pfkA, ATP-dependent 6-phosphofructokinase in Bacillus subtilis

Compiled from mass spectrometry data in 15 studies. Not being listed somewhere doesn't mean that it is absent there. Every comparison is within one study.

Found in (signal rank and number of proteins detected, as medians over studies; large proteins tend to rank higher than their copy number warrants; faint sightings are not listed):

- pellicle biofilm [no. 230 of 2500 (1 study)]
- cultured cells [no. 200 of 1600 (9 studies, middle half 140 to 220)]
- spores and germinating cells [no. 350 of 1500 (1 study)]
- spores [no. 410 of 1500 (2 studies, 300 to 530)]

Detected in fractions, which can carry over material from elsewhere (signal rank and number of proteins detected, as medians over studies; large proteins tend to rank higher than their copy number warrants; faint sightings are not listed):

- cultured cells, soluble fraction [no. 140 of 1700 (1 study)]
- cultured cells, cytosol [no. 230 of 930 (2 studies, 220 to 240)]